Protein content of human BxPC-3 pancreatic carcinoma cells kept 24 h without serum (rows 1–377 of 3396)

BxPC-3 is an established human cell line derived from a pancreatic adenocarcinoma. The cells were grown in flasks and then kept for 24 hours in serum-deprived medium without treatment. Whole-cell lysates were digested and analysed by label-free mass spectrometry. These cells were the untreated reference in a study of RAD51 inhibition.

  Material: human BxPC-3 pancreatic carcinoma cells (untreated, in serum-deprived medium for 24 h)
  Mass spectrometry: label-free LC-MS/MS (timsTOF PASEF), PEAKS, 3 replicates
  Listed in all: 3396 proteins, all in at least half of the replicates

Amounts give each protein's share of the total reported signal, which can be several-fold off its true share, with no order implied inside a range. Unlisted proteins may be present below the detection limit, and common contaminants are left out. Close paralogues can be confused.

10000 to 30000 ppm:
  ACTN4
  ALDOA
  EEF1A1
  MYH9

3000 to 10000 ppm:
  ACTB
  ACTN1
  AHNAK
  ANXA1
  ANXA2
  ATP5F1B
  CALR
  CCT2
  CFL1
  CLTC
  DSP
  DYNC1H1
  EEF2
  ENO1
  EZR
  FASN
  FLNA
  FLNB
  FSCN1
  G6PD
  GSTP1
  H4C1
  HNRNPA2B1
  HSP90AA1
  HSP90AB1
  HSP90B1
  HSPA1A
  HSPA5
  HSPA8
  HSPB1
  HSPD1
  LDHA
  LDHB
  MSN
  PDIA3
  PGK1
  PKM
  PRDX1
  PRDX6
  SERPINH1
  SFN
  SPTBN1
  VCP

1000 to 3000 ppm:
  AARS1
  ACLY
  ACTC1
  AGR2
  AHCY
  AKR1B10
  AKR1C1
  ALDH1A3
  ALDH3A1
  APEX1
  ATP1A1
  ATP2A2
  ATP5F1A
  ATP5IF1
  ATP5PB
  BCAP31
  CANX
  CAP1
  CAPN1
  CAPZB
  CAV1
  CCT3
  CCT4
  CCT5
  CCT6A
  CCT8
  CDC42
  CKAP4
  COPA
  COPB1
  CSE1L
  CTNNA1
  CTNND1
  DDX3X
  DHX15
  DHX9
  DLD
  DSTN
  ECHS1
  EEF1G
  EHD2
  EIF3A
  EIF3M
  EIF4A1
  EIF5A
  EPPK1
  EPRS1
  ERO1A
  ESD
  FKBP4
  G3BP1
  GCN1
  GDI2
  GPI
  GSTO1
  H3C1
  HDGF
  HMGB1
  HNRNPA1
  HNRNPA3
  HNRNPC
  HNRNPF
  HNRNPL
  HNRNPU
  HSD17B12
  HSPA9
  HSPH1
  IARS1
  IFI16
  ILF2
  ILF3
  IMPDH2
  IQGAP1
  JUP
  KHDRBS1
  KTN1
  LCP1
  LGALS1
  LRPPRC
  MATR3
  MDH2
  MYL6
  MYOF
  NAMPT
  NANS
  NCL
  NDRG1
  NONO
  NQO1
  NUMA1
  OAT
  P4HB
  PA2G4
  PABPC1
  PARK7
  PARP1
  PDIA4
  PFN1
  PGAM1
  PLS3
  PPIA
  PPL
  PPP2R1A
  PRDX2
  PRKDC
  PRPF19
  PSMA2
  PSMB5
  PSMD2
  PSMD7
  PSME2
  PTBP1
  PTGES3
  PTMA
  PYGB
  RACK1
  RAN
  RCC2
  RPL10A
  RPL15
  RPL17
  RPL3
  RPL32
  RPL38
  RPL4
  RPL5
  RPL6
  RPL7
  RPL7A
  RPLP0
  RPLP2
  RPN1
  RPS11
  RPS13
  RPS15
  RPS15A
  RPS2
  RPS3A
  RPS4X
  S100A10
  S100A11
  S100A2
  SDHA
  SERPINB2
  SERPINB5
  SFPQ
  SLC3A2
  SND1
  SNRNP200
  SSB
  SYNCRIP
  TAGLN2
  TARS1
  TCP1
  TECR
  TGM2
  TKT
  TLN1
  TMSB4X
  TPI1
  TPM3
  TUFM
  TXN
  UBA1
  WARS1
  WDR1
  XRCC5
  XRCC6
  YWHAE
  YWHAZ

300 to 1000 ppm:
  ACO2
  ACSL3
  ACTR2
  ACTR3
  ANXA5
  API5
  APMAP
  ARHGAP1
  ARHGDIA
  ARHGDIB
  ARPC1B
  ARPC2
  ARPC4
  BRIX1
  CAND1
  CAPN2
  CAST
  CAVIN1
  CCDC47
  CDC37
  CHD4
  COPB2
  COPG1
  CSRP1
  CTNNB1
  CYB5R3
  DDB1
  DDX39B
  DDX5
  DIAPH1
  EFTUD2
  EGFR
  EIF2S1
  EIF3B
  EIF4B
  EIF4G1
  EIF5
  FAM120A
  FARSA
  FBL
  FDPS
  GARS1
  GART
  GLUD1
  GMPS
  GPD2
  GSTK1
  H1-5
  H2BC12
  HCLS1
  HMGA1
  HMGB2
  HNRNPDL
  HNRNPM
  HSPA4
  HSPE1
  HUWE1
  IDH1
  IPO5
  IPO7
  KARS1
  KIF5B
  KPNB1
  LAD1
  LMNB1
  MAGOH
  MAPRE1
  MARS1
  MCM6
  MCM7
  MDH1
  MTHFD1
  MTPN
  MVP
  MYL12A
  NAP1L1
  NASP
  NIBAN2
  NME1
  NME2
  NPM1
  OLA1
  OTUB1
  PABPC4
  PDCD6IP
  PFKL
  PFKP
  PGD
  PGM2
  PHB1
  PHB2
  PKP3
  PLOD3
  PNP
  PPIB
  PRDX5
  PRKCSH
  PRMT1
  PRPF8
  PSMA3
  PSMA6
  PSMA7
  PSMB3
  PSMC2
  PSMC6
  PSMD1
  PSMD3
  PSMD6
  PYGL
  QARS1
  RBBP7
  RCN1
  RPL10
  RPL18
  RPL23
  RPL27
  RPL30
  RPL35
  RPL8
  RPL9
  RPN2
  RPS12
  RPS17
  RPS26
  RPS5
  RPS6
  RPS8
  RPS9
  RRBP1
  RSL1D1
  RTN4
  S100A16
  SEC61A1
  SEPTIN7
  SF3B1
  SF3B3
  SHMT2
  SNRNP70
  SORD
  SUPT16H
  TALDO1
  TARDBP
  TBCA
  TMCO1
  TMED10
  TMED2
  TPR
  TRIM29
  TTLL12
  TUBB
  UPF1
  UQCRC2
  USO1
  VCL
  VPS35
  XPO1
  YARS1
  YBX1
  YWHAB
  YWHAG

The most abundant proteins are the usual mainstays of cultured cells: cytoskeletal proteins such as myosin-9, actin, alpha-actinin-4 and filamins, glycolytic enzymes such as aldolase A, enolase and pyruvate kinase, translation elongation factors, and chaperones such as HSP90 and HSC70. Epithelial character shows in the high ranks of 14-3-3 sigma (SFN) and desmoplakin.